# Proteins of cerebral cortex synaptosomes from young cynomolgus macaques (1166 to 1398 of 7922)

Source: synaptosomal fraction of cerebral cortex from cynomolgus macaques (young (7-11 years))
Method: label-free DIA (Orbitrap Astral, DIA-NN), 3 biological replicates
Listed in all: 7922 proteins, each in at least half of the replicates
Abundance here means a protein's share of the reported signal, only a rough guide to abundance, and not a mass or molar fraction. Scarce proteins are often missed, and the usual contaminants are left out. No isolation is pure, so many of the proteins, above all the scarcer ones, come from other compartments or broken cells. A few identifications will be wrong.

PSMF1 – Proteasome inhibitor PI31 subunit  0.013%
SCN1B – Sodium channel subunit beta-1  0.013%
SHANK2 – SH3 and multiple ankyrin repeat domains 2  0.013%
CAPRIN1 – Cell cycle associated protein 1  0.013%
KIAA1217 – KIAA1217  0.013%
RHOT1 – Mitochondrial Rho GTPase  0.013%
GYG1 – glycogenin glucosyltransferase  0.013%
MCCC1 – Methylcrotonyl-CoA carboxylase subunit 1  0.013%
GSTO1 – Glutathione S-transferase omega  0.013%
PHYHIP – Phytanoyl-CoA hydroxylase-interacting protein  0.013%
CPNE3 – Copine 3  0.013%
CLINT1 – Clathrin interactor 1  0.013%
BCL2L13 – BCL2 like 13  0.013%
NLGN2 – Neuroligin 2  0.013%
A0A2K5UJA3 – Purine nucleoside phosphorylase  0.013%
ERP44 – Endoplasmic reticulum protein 44  0.013%
BLVRA – Biliverdin reductase A  0.013%
FAM210A – Protein FAM210A  0.013%
KLC2 – Kinesin light chain  0.013%
IDH1 – Isocitrate dehydrogenase  0.013%
ADPRS – ADP-ribosylhydrolase ARH3  0.013%
PFKM – ATP-dependent 6-phosphofructokinase  0.013%
PDK3 – Protein-serine/threonine kinase  0.013%
KIF2A – Kinesin-like protein  0.013%
SARS1 – Serine--tRNA ligase, cytoplasmic  0.013%
A0A2K5UKG5 – Small ribosomal subunit protein uS15  0.013%
DLG3 – Discs large MAGUK scaffold protein 3  0.013%
SLC16A7 – Monocarboxylate transporter 2  0.013%
TMED9 – Transmembrane p24 trafficking protein 9  0.013%
DNAH5 – Dynein axonemal heavy chain 5  0.013%
SH3KBP1 – SH3 domain containing kinase binding protein 1  0.013%
MICOS13 – MICOS complex subunit MIC13  0.013%
BCAT1 – Branched-chain-amino-acid aminotransferase  0.013%
G7NYS0 – Protein phosphatase inhibitor 2  0.013%
GARS1 – Glycyl-tRNA synthetase 1  0.013%
STX12 – Syntaxin 12  0.013%
PMPCB – Mitochondrial-processing peptidase subunit beta  0.013%
LDHD – D-lactate dehydrogenase (cytochrome)  0.013%
PPP5C – Serine/threonine-protein phosphatase  0.012%
RRAS – RAS related  0.012%
GOLGB1 – Golgin B1  0.012%
OGDHL – oxoglutarate dehydrogenase (succinyl-transferring)  0.012%
MAP2K4 – mitogen-activated protein kinase kinase  0.012%
CACNB4 – Calcium voltage-gated channel auxiliary subunit beta 4  0.012%
KTN1 – Kinectin 1  0.012%
PSMD13 – 26S proteasome non-ATPase regulatory subunit 13  0.012%
MRPS6 – Small ribosomal subunit protein bS6m  0.012%
PREPL – Prolyl endopeptidase-like  0.012%
MBLAC2 – Metallo-beta-lactamase domain containing 2  0.012%
RPL10L/RPL10 – Large ribosomal subunit protein uL16-like  0.012%
NTPCR – Nucleoside-triphosphatase, cancer-related  0.012%
A0A7N9CPG2 – Sulfotransferase  0.012%
IAH1 – Isoamyl acetate-hydrolyzing esterase 1 homolog  0.012%
G7Q1X2 – Uncharacterized protein  0.012%
A0A2K5UR59 – 60S ribosomal protein L6  0.012%
SCP2 – Sterol carrier protein 2  0.012%
SHTN1 – Shootin-1  0.012%
A0A2K5VFN5 – Fatty acid-binding protein 5  0.012%
ACOT9 – Acyl-CoA thioesterase 9  0.012%
IGSF9B – Immunoglobulin superfamily member 9B  0.012%
A0A7N9DE47 – Large ribosomal subunit protein uL10m  0.012%
RAB21 – Ras-related protein Rab-21  0.012%
ERLIN2 – Erlin  0.012%
MYH10 – Myosin heavy chain 10  0.012%
GUCY1B1 – Guanylate cyclase soluble subunit beta-1  0.012%
PALM2AKAP2 – PALM2 and AKAP2 fusion  0.012%
RPL22 – Large ribosomal subunit protein eL22  0.012%
PFDN1 – Prefoldin subunit 1  0.012%
A0A2K5URP1 – acid phosphatase  0.012%
PNPT1 – polyribonucleotide nucleotidyltransferase  0.012%
RAB5C – small monomeric GTPase  0.012%
P4HTM – Prolyl 4-hydroxylase, transmembrane  0.012%
GRSF1 – G-rich RNA sequence binding factor 1  0.012%
ADGRL3 – Adhesion G protein-coupled receptor L3  0.012%
SDCBP – Syndecan binding protein  0.012%
BPNT1 – 3'(2'),5'-bisphosphate nucleotidase 1  0.012%
TPP1 – Tripeptidyl-peptidase 1  0.012%
USP14 – Ubiquitin carboxyl-terminal hydrolase  0.012%
ACAN – Aggrecan core protein  0.012%
GRM3 – Metabotropic glutamate receptor 3  0.012%
SERBP1 – SERPINE1 mRNA binding protein 1  0.012%
GSK3A – [tau protein] kinase  0.012%
ERC2 – ELKS/RAB6-interacting/CAST family member 2  0.012%
USO1 – General vesicular transport factor p115  0.012%
CTNNA2 – Catenin alpha-2  0.012%
MPP2 – MAGUK p55 scaffold protein 2  0.012%
MTHFD1L – formate--tetrahydrofolate ligase  0.012%
A0A2K5U7M0 – Protein transport protein Sec24C  0.012%
STXBP5L – Syntaxin binding protein 5L  0.012%
TTC9 – Tetratricopeptide repeat domain 9  0.012%
PSMB2 – Proteasome subunit beta  0.012%
PSIP1 – PC4 and SFRS1-interacting protein  0.012%
MPRIP – Myosin phosphatase Rho interacting protein  0.012%
ACTN2 – Actinin alpha 2  0.012%
RAB11FIP5 – RAB11 family interacting protein 5  0.012%
BLMH – Bleomycin hydrolase  0.012%
RPS9 – Small ribosomal subunit protein uS4  0.012%
NIPSNAP3B – Nipsnap homolog 3B  0.012%
HNRNPM – Heterogeneous nuclear ribonucleoprotein M  0.012%
KCTD8 – Potassium channel tetramerization domain containing 8  0.012%
PTK2 – Focal adhesion kinase 1  0.012%
TF – Serotransferrin  0.012%
CTPS1 – CTP synthase  0.012%
KYAT3 – Kynurenine--oxoglutarate transaminase 3  0.012%
A0A2K5U4U7 – 40S ribosomal protein S27  0.012%
GALM – Aldose 1-epimerase  0.012%
SLC2A13 – Solute carrier family 2 member 13  0.012%
SEZ6L2 – Seizure related 6 homolog like 2  0.012%
DCXR – L-xylulose reductase  0.012%
NANS – N-acetylneuraminate synthase  0.012%
KCTD16 – Potassium channel tetramerization domain containing 16  0.012%
PCCA – Propionyl-CoA carboxylase alpha chain, mitochondrial  0.012%
SLC12A2 – Solute carrier family 12 member 2  0.012%
DNAJA1 – DnaJ homolog subfamily A member 1  0.012%
PSMA3 – Proteasome subunit alpha type  0.012%
NDUFAF4 – NADH dehydrogenase [ubiquinone] 1 alpha subcomplex assembly factor 4  0.012%
CD200 – CD200 molecule  0.012%
CNR1 – Cannabinoid receptor 1  0.012%
ANXA1 – Annexin  0.011%
ARHGEF7 – Rho guanine nucleotide exchange factor 7  0.011%
KIAA1671 – KIAA1671  0.011%
CARHSP1 – Calcium regulated heat stable protein 1  0.011%
CYB5R3 – NADH-cytochrome b5 reductase 3  0.011%
ISCU – Iron-sulfur cluster assembly enzyme  0.011%
TIPRL – TIP41-like protein  0.011%
KIAA1549L – KIAA1549 like  0.011%
GLG1 – Golgi apparatus protein 1  0.011%
PADI2 – Protein-arginine deiminase  0.011%
LAMTOR2 – Late endosomal/lysosomal adaptor, MAPK and MTOR activator 2  0.011%
LAMTOR4 – Ragulator complex protein LAMTOR4  0.011%
CNN3 – Calponin  0.011%
GABBR1 – Gamma-aminobutyric acid type B receptor subunit 1  0.011%
WIPF3 – WAS/WASL interacting protein family member 3  0.011%
I7G299 – Small ribosomal subunit protein eS10  0.011%
ARHGEF2 – Rho guanine nucleotide exchange factor 2  0.011%
MESD – LRP chaperone MESD  0.011%
SPRYD4 – SPRY domain containing 4  0.011%
DDB1 – DNA damage-binding protein 1  0.011%
BSDC1 – BSD domain containing 1  0.011%
ARRB1 – Beta-arrestin-1  0.011%
GCAT – Glycine C-acetyltransferase  0.011%
CNTNAP4 – Contactin associated protein family member 4  0.011%
MMUT – Methylmalonyl-CoA mutase, mitochondrial  0.011%
MRRF – Mitochondrial ribosome recycling factor  0.011%
PMM2 – Phosphomannomutase 2  0.011%
NECAB2 – N-terminal EF-hand calcium binding protein 2  0.011%
CAB39L – Calcium binding protein 39 like  0.011%
THEM4 – Acyl-coenzyme A thioesterase THEM4  0.011%
NRXN1 – Neurexin-1  0.011%
DCTN6 – Dynactin subunit 6  0.011%
DIRAS2 – GTP-binding protein Di-Ras2  0.011%
PSMD4 – 26S proteasome non-ATPase regulatory subunit 4  0.011%
SH3BGRL3 – SH3 domain-binding glutamic acid-rich-like protein  0.011%
RAP1GAP – RAP1 GTPase activating protein  0.011%
SVIP – Small VCP interacting protein  0.011%
SLC7A11 – Solute carrier family 7 member 11  0.011%
APPL1 – Adaptor protein, phosphotyrosine interacting with PH domain and leucine zipper 1  0.011%
FDX2 – Ferredoxin-2, mitochondrial  0.011%
SLC30A1 – Proton-coupled zinc antiporter SLC30A1  0.011%
A0A2K5UDT6 – 60S ribosomal protein L6  0.011%
DDOST – Dolichyl-diphosphooligosaccharide--protein glycosyltransferase 48 kDa subunit  0.011%
REPS2 – RALBP1 associated Eps domain containing 2  0.011%
MAPRE1 – Microtubule-associated protein RP/EB family member 1  0.011%
KRAS – small monomeric GTPase  0.011%
SOGA3 – SOGA family member 3  0.011%
RIMBP2 – RIMS binding protein 2  0.011%
NENF – Neudesin neurotrophic factor  0.011%
FARSB – phenylalanine--tRNA ligase  0.011%
DDX6 – RNA helicase  0.011%
A0A7N9DCW2 – Acyl-CoA-binding protein  0.011%
RPL7A – Large ribosomal subunit protein eL8  0.011%
PFDN2 – Prefoldin subunit 2  0.011%
STXBP6 – Syntaxin binding protein 6  0.011%
CAMK4 – Calcium/calmodulin dependent protein kinase IV  0.011%
TMEM163 – Transmembrane protein 163  0.011%
APLP1 – Amyloid beta precursor like protein 1  0.011%
EMC8 – ER membrane protein complex subunit 8  0.011%
GSK3B – Glycogen synthase kinase-3 beta  0.011%
GRIA3 – Glutamate receptor 3  0.011%
PCBD1 – Pterin-4-alpha-carbinolamine dehydratase  0.011%
RAP2A – Ras-related protein Rap-2  0.011%
RAP1GDS1 – Rap1 GTPase-GDP dissociation stimulator 1  0.011%
SCAI – Suppressor of cancer cell invasion  0.011%
PLXNA1 – Plexin A1  0.011%
A0A2K5UBL6 – Histamine N-methyltransferase  0.011%
G7P4A9 – Proteasome subunit beta  0.011%
PRCP – Prolylcarboxypeptidase  0.011%
MRPL17 – Large ribosomal subunit protein bL17m  0.011%
A0A2K5TL09 – Casein kinase II subunit alpha  0.011%
GIT1 – GIT ArfGAP 1  0.011%
FXYD6 – FXYD domain-containing ion transport regulator 6  0.011%
SORT1 – Sortilin 1  0.011%
SLC39A10 – Solute carrier family 39 member 10  0.011%
HABP4 – Hyaluronan binding protein 4  0.011%
A0A2K5U234 – CXXC motif containing zinc binding protein  0.011%
PSMD8 – 26S proteasome non-ATPase regulatory subunit 8  0.011%
PLXNB2 – Plexin B2  0.01%
SCG3 – Secretogranin-3  0.01%
PPFIA2 – PTPRF interacting protein alpha 2  0.01%
PPP2R5E – Serine/threonine-protein phosphatase 2A 56 kDa regulatory subunit  0.01%
A0A7N9D0H6 – Neuronal calcium sensor 1  0.01%
PDE1B – Phosphodiesterase  0.01%
SCN3B – Sodium channel regulatory subunit beta-3  0.01%
HNRNPC – Heterogeneous nuclear ribonucleoprotein C  0.01%
KCNAB2 – Voltage-gated potassium channel subunit beta-1  0.01%
MAPK3 – mitogen-activated protein kinase  0.01%
MPP3 – MAGUK p55 scaffold protein 3  0.01%
MCCC2 – methylcrotonoyl-CoA carboxylase  0.01%
HNRNPU – Heterogeneous nuclear ribonucleoprotein U  0.01%
GRB2 – Growth factor receptor bound protein 2  0.01%
A0A2K5V3L9 – Carbonic anhydrase  0.01%
PPP1R9A – Protein phosphatase 1 regulatory subunit 9A  0.01%
G7NZU2 – Glucose-methanol-choline oxidoreductase C-terminal domain-containing protein  0.01%
KIF1A – Kinesin family member 1A  0.01%
A0A7N9D094 – Acyl-CoA-binding protein  0.01%
COQ7 – 5-demethoxyubiquinone hydroxylase, mitochondrial  0.01%
PDHA1 – Pyruvate dehydrogenase E1 component subunit alpha  0.01%
MYO18A – Myosin XVIIIA  0.01%
ATAD1 – Outer mitochondrial transmembrane helix translocase  0.01%
DMXL2 – Dmx like 2  0.01%
NUDT9 – Nudix hydrolase 9  0.01%
DCTN3 – Dynactin complex subunit 22 kDa subunit  0.01%
EZR – Ezrin  0.01%
SYPL1 – Synaptophysin like 1  0.01%
TMX3 – protein disulfide-isomerase  0.01%
PPP1R21 – Protein phosphatase 1 regulatory subunit 21  0.01%
A0A7N9D5P5 – 40S ribosomal protein S16  0.01%
SLC44A1 – Choline transporter-like protein  0.01%
TXNDC9 – Thioredoxin domain-containing protein 9  0.01%
HNRNPDL – Heterogeneous nuclear ribonucleoprotein D like  0.01%
PFDN6 – Prefoldin subunit 6  0.01%
CHCHD6 – Coiled-coil-helix-coiled-coil-helix domain containing 6  0.01%
NUDT5 – Nudix hydrolase 5  0.01%